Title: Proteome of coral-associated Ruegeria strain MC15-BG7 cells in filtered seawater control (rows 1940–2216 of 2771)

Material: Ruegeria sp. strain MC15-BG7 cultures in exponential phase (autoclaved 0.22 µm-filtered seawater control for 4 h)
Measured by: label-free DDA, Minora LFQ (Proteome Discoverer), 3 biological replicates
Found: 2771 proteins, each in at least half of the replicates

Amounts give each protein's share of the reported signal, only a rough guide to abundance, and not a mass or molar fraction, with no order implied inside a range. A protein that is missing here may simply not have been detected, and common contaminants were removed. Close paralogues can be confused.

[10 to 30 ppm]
A5_00191 (Cytochrome c551 peroxidase); A5_00236 (Acetate kinase); A5_00254 (Cytochrome c-551); A5_00444 (Argininosuccinate synthase); A5_00489 (cytosol aminopeptidase); A5_00513 (Homogentisate 1,2-dioxygenase); A5_00572 (putative ABC transporter ATP-binding protein YadG); A5_00580 (hypothetical protein); A5_00647 (Putative competence-damage inducible protein); A5_00699 (NAD/NADP-dependent betaine aldehyde dehydrogenase); A5_00760 (Ribonuclease R); A5_00765 (Putrescine--pyruvate aminotransferase); A5_00826 (Acetyl-CoA acetyltransferase).
A5_00866 (Holliday junction ATP-dependent DNA helicase RuvB); A5_01042 (Phosphate-import ATP-binding protein PhnC); A5_01045 (HTH-type transcriptional regulator ZntR); A5_01102 (Fructose import ATP-binding protein FrcA); A5_01262 (Agmatinase); A5_01298 (Nucleotide-binding protein); A5_01409 (hypothetical protein); A5_01461 (ATP-dependent Clp protease ATP-binding subunit ClpA); A5_01462 (Hydroxyacylglutathione hydrolase GloB); A5_01489 (hypothetical protein); A5_01493 (putative bifunctional SAT/APS kinase); A5_01581 (Ribosomal large subunit pseudouridine synthase B); A5_01589 (Glutamyl-tRNA(Gln) amidotransferase subunit A).
A5_01599 (hypothetical protein); A5_01612 (2',3'-cyclic-nucleotide 2'-phosphodiesterase); A5_01644 (Guanosine-5'-triphosphate,3'-diphosphate pyrophosphatase); A5_01670 (Imidazole glycerol phosphate synthase subunit HisF); A5_01687 (Ribosomal RNA small subunit methyltransferase H); A5_01786 (hypothetical protein); A5_01821 (tRNA-modifying protein YgfZ); A5_01851 (putative protein); A5_01864 (Poly(3-hydroxyalkanoate) polymerase subunit PhaC); A5_01879 (hypothetical protein); A5_02048 (Acetyl-coenzyme A synthetase); A5_02049 (Outer membrane transporter protein TsaT); A5_02064 (Methionine--tRNA ligase).
A5_02101 (Uridylate kinase); A5_02148 (GMP synthase [glutamine-hydrolyzing]); A5_02208 (putative 3-hydroxyisobutyrate dehydrogenase); A5_02343; A5_02401 (hypothetical protein); A5_02415 (hypothetical protein); A5_02480 (hypothetical protein); A5_02593 (Guanidinobutyrase); A5_02722 (hypothetical protein); A5_02790; A5_03218 (hypothetical protein); A5_03285 (HTH-type transcriptional regulator HdfR); A5_03436 (Peptidyl-tRNA hydrolase).
A5_03457 (hypothetical protein); A5_03478 (hypothetical protein); A5_03561 (Universal stress protein F); A5_03692 (Electron transfer flavoprotein-ubiquinone oxidoreductase); A5_03707 (hypothetical protein); A5_03711 (hypothetical protein); A5_03764 (Porphobilinogen deaminase); A5_03779 (L-Ala-D/L-Glu epimerase); A5_03912 (hypothetical protein); A5_04022 (Putative phosphonates utilization ATP-binding protein PhnK); A5_04051 (Taurine-binding periplasmic protein); A5_04074 (Alginate biosynthesis protein AlgA); A5_04169 (Inosine-5'-monophosphate dehydrogenase).
A5_04223 (hypothetical protein); A5_04322 (Universal stress protein F); B4_00152 (Cytochrome c oxidase subunit 1, bacteroid); B4_00163 (Transcription termination/antitermination protein NusG); B4_00212 (30S ribosomal protein S5); B4_00247 (Respiratory nitrate reductase 1 alpha chain); B4_00299 (Type I secretion system membrane fusion protein PrsE); B4_00399 (hypothetical protein); B4_00495 (Transcriptional regulatory protein tctD); B4_00585 (IS3 family transposase ISRosp1); B4_00665 (10 kDa chaperonin 1); B4_00680 (hypothetical protein); B4_00710 (Aspartate--tRNA ligase).
B4_00728 (2-dehydro-3-deoxyphosphooctonate aldolase); B4_00820 (Inosine-5'-monophosphate dehydrogenase); B4_00825 (hypothetical protein); B4_00826 (hypothetical protein); B4_00923 (UDP-4-amino-4-deoxy-L-arabinose--oxoglutarate aminotransferase); B4_01010 (HTH-type transcriptional regulator HdfR); B4_01086 (hypothetical protein); B4_01282 (DNA gyrase subunit B); B4_01319 (hypothetical protein); B4_01550 (hypothetical protein); B4_01552 (Transcriptional repressor NrdR); B4_01559 (Riboflavin biosynthesis protein RibBA); B4_01617 (Disulfide-bond oxidoreductase YfcG).
B4_01632 (Pyruvate, phosphate dikinase); B4_01702 (Vitamin B12 import ATP-binding protein BtuD); B4_01716 (Inosine-5'-monophosphate dehydrogenase); B4_01764 (Tyrosine recombinase XerD); B4_01831 (hypothetical protein); B4_01837 (Carbon monoxide dehydrogenase medium chain); B4_01843 (Flavodoxin/ferredoxin--NADP reductase); B4_01889 (Inner membrane protein YedI); B4_01956 (Regulator of sigma-E protease RseP); B4_01963 (Acyl-[acyl-carrier-protein]--UDP-N- acetylglucosamine O-acyltransferase); B4_01969 (Cell cycle response regulator CtrA); B4_01970 (DNA ligase); B4_01976 (Phosphoribosyl-AMP cyclohydrolase).
B4_02014 (hypothetical protein); B4_02033 (hypothetical protein); B4_02047 (Vitamin B12 import ATP-binding protein BtuD); B4_02161 (Indole-3-glycerol phosphate synthase); B4_02162 (Cyclic pyranopterin monophosphate synthase); B4_02175 (Phosphoribosylglycinamide formyltransferase); B4_02199 (Pseudouridine kinase); B4_02207 (hypothetical protein); B4_02231 (DNA-binding transcriptional regulator NtrC); B4_02305 (Protein tas); B4_02358 (Tyrosine--tRNA ligase); B4_02375 (Segregation and condensation protein B); B4_02389 (hypothetical protein).
B4_02404 (hypothetical protein); B4_02409 (hypothetical protein); B4_02425 (Penicillin-binding protein 1A); B4_02426 (N-acetylmuramoyl-L-alanine amidase AmiC); B4_02431 (4-hydroxy-3-methylbut-2-en-1-yl diphosphate synthase (flavodoxin)); B4_02537 (Protein translocase subunit SecD); B4_02565 (hypothetical protein); B4_02575 (2-(hydroxymethyl)glutarate dehydrogenase); B4_02618 (hypothetical protein); B4_02625 (hypothetical protein); B4_02646 (NADP-dependent malic enzyme); B4_02650 (NAD kinase); B4_02719 (Elongation factor 4).
B4_02722 (HTH-type transcriptional regulator HdfR); B4_02743 (Succinylornithine transaminase/acetylornithine aminotransferase); B4_02764 (Aspartate kinase Ask_LysC); B4_02920 (2-haloalkanoic acid dehalogenase); B4_02926 (D-galactonate dehydratase); B4_02931 (D-amino acid dehydrogenase); B4_02934 (Aminomethyltransferase); B4_02942 (Formyl-CoA:oxalate CoA-transferase); B4_03114 (hypothetical protein); B4_03115 (L-malyl-CoA/beta-methylmalyl-CoA lyase); B4_03122 (Tn3 family transposase TnXax1); B4_03407 (Gamma-glutamylputrescine oxidoreductase); B4_03443 (hypothetical protein).
B4_03477 (Inositol 2-dehydrogenase); B4_03560 (2,4-dienoyl-CoA reductase); B4_03723 (Peptidoglycan-associated lipoprotein); B4_03741 (Porphobilinogen deaminase); B4_03768 (hypothetical protein); B4_03869 (hypothetical protein); B4_03901 ((3S)-malyl-CoA thioesterase); B4_03954 (hypothetical protein); B4_04381 (3'(2'),5'-bisphosphate nucleotidase CysQ); B4_04419 (Heat-inducible transcription repressor HrcA); B4_04496 (hypothetical protein); B4_04502 (Biosynthetic peptidoglycan transglycosylase); B4_04577 (Nitrite reductase).
B4_04605 (2-dehydro-3-deoxy-L-rhamnonate dehydrogenase (NAD(+))); B4_04628 (Benzaldehyde dehydrogenase YfmT); B4_04720 (hypothetical protein); B4_04764 (hypothetical protein); B4_04860 (D-3-phosphoglycerate dehydrogenase); B4_04876 (Curved DNA-binding protein); B4_04879 (hypothetical protein); BG7_00061 (1-deoxy-D-xylulose 5-phosphate reductoisomerase); BG7_00084 (Crotonyl-CoA hydratase); BG7_00093 (Lipopolysaccharide export system ATP-binding protein LptB); BG7_00116 (Quinone oxidoreductase 1); BG7_00125 (Phosphate import ATP-binding protein PstB); BG7_00156 (FeS cluster assembly protein SufD).
BG7_00167 (GTP-binding protein TypA/BipA); BG7_00201 (hypothetical protein); BG7_00208 (hypothetical protein); BG7_00228 (Alcohol dehydrogenase); BG7_00238 (Cytochrome c-type biogenesis protein CcmE); BG7_00243 (HTH-type transcriptional regulator HdfR); BG7_00245 (Phosphoribosylformylglycinamidine synthase subunit PurL); BG7_00268 (putative 3-hydroxyisobutyrate dehydrogenase); BG7_00325 (hypothetical protein); BG7_00352 (Shikimate kinase); BG7_00354 (hypothetical protein); BG7_00382 (D-erythritol 1-phosphate dehydrogenase); BG7_00398 (Cation/acetate symporter ActP).
BG7_00418 (Tungstate-binding protein TupA); BG7_00493 (Phosphoglucosamine mutase); BG7_00516 (Phosphoribosylamine--glycine ligase); BG7_00608 (Xylose isomerase); BG7_00706 (Thymidylate kinase); BG7_00721 (hypothetical protein); BG7_00764 (hypothetical protein); BG7_00782 (Kynureninase); BG7_00816 (UDP-N-acetylenolpyruvoylglucosamine reductase); BG7_00835 (Ribosomal RNA small subunit methyltransferase H); BG7_00857 (Phosphoribosyl-ATP pyrophosphatase); BG7_00891 (Carbamoyl-phosphate synthase large chain); BG7_00926 (HTH-type transcriptional regulator HdfR).
BG7_00970 (p-hydroxybenzoic acid efflux pump subunit AaeA); BG7_01065 (hypothetical protein); BG7_01067 (Putative aminoacrylate peracid reductase RutC); BG7_01069 (ATP-dependent Clp protease proteolytic subunit); BG7_01080 (HTH-type transcriptional regulator HdfR); BG7_01113 (Short-chain-enoyl-CoA hydratase); BG7_01124 (3-phenylpropionate-dihydrodiol/cinnamic acid-dihydrodiol dehydrogenase); BG7_01191 (hypothetical protein); BG7_01241 (hypothetical protein); BG7_01242 (Tryptophan synthase beta chain); BG7_01254 (3-phosphoshikimate 1-carboxyvinyltransferase); BG7_01285 (Hydrogen cyanide synthase subunit HcnC); BG7_01297 (hypothetical protein).
BG7_01301 (hypothetical protein); BG7_01302 (hypothetical protein); BG7_01313 (Alpha-D-ribose 1-methylphosphonate 5-triphosphate synthase subunit PhnG); BG7_01382 (Threonine-phosphate decarboxylase); BG7_01405 (Prolyl-tRNA editing protein ProX); BG7_01493 (Oxygen-dependent coproporphyrinogen-III oxidase); BG7_01522 (Histidine--tRNA ligase); BG7_01534 (Glycerol-3-phosphate regulon repressor); BG7_01567 (Tetracenomycin-F1 monooxygenase); BG7_01593 (Glutamine-dependent NAD(+) synthetase); BG7_01607 (Coenzyme A biosynthesis bifunctional protein CoaBC); BG7_01662 (Succinate--CoA ligase); BG7_01675 (Diaminopimelate decarboxylase).
BG7_01725 (Aspartate carbamoyltransferase); BG7_01744 (Disulfide-bond oxidoreductase YfcG); BG7_01757 (L-methionine gamma-lyase); BG7_01770 (Uroporphyrinogen decarboxylase); BG7_02001 (HTH-type transcriptional regulator LutR); BG7_02005 (Heme-binding protein A); BG7_02011 (hypothetical protein); BG7_02040 (hypothetical protein); BG7_02047 (Ubiquinone biosynthesis O-methyltransferase); BG7_02141 (FtsZ-localized protein A); BG7_02181 (hypothetical protein); BG7_02206 (NADP-dependent malic enzyme); BG7_02225 (33 kDa chaperonin).
BG7_02267 (Long-chain-fatty-acid--CoA ligase FadD15); BG7_02305 (Exodeoxyribonuclease 7 small subunit); BG7_02307 (Transcriptional regulatory protein OmpR); BG7_02430 (Putative competence-damage inducible protein); BG7_02516 (Phenylserine dehydratase); BG7_02556 (hypothetical protein); BG7_02580 (putative lipid kinase YegS); BG7_02671 (hypothetical protein); BG7_02726 (Periplasmic pH-dependent serine endoprotease DegQ); BG7_02727 (Replication-associated recombination protein A); BG7_02740 (putative GTP-binding protein EngB); BG7_02821 (Acetyl-coenzyme A carboxylase carboxyl transferase subunit alpha); BG7_02854 (Bifunctional riboflavin kinase/FMN adenylyltransferase).
BG7_02878 (Thioredoxin reductase); BG7_02925 (hypothetical protein); BG7_02945 (2-hydroxy-3-oxopropionate reductase); BG7_02982 (hypothetical protein); BG7_03024 (Putative aminoacrylate hydrolase RutD); BG7_03095 (Ribonuclease G); BG7_03199 (3-methylmercaptopropionyl-CoA dehydrogenase); BG7_03202 (hypothetical protein); BG7_03278 (putative protein); BG7_03284 (Threonine--tRNA ligase); BG7_03286 (hypothetical protein); BG7_03322 (hypothetical protein); BG7_03454 (hypothetical protein).
BG7_03472 (Phosphate acyltransferase); BG7_03501 (Guanidinobutyrase); BG7_03533 (Vitamin B12 import ATP-binding protein BtuD); BG7_03554 (Alanine racemase, biosynthetic); BG7_03579 (Delta-aminolevulinic acid dehydratase); BG7_03584 (hypothetical protein); BG7_03701 (Serine/threonine-protein kinase PknD); BG7_03821 (Capreomycidine synthase); BG7_03945 (hypothetical protein); BG7_04045 (N-acetylgalactosamine-6-phosphate deacetylase); BG7_04097 (hypothetical protein); BG7_04168 (Acetyl-coenzyme A carboxylase carboxyl transferase subunit beta); BG7_04171 (hypothetical protein).
BG7_04182 (UDP-glucose 4-epimerase); BG7_04284 (Phosphate-import ATP-binding protein PhnC); BG7_04395 (hypothetical protein); BG7_04406 (hypothetical protein).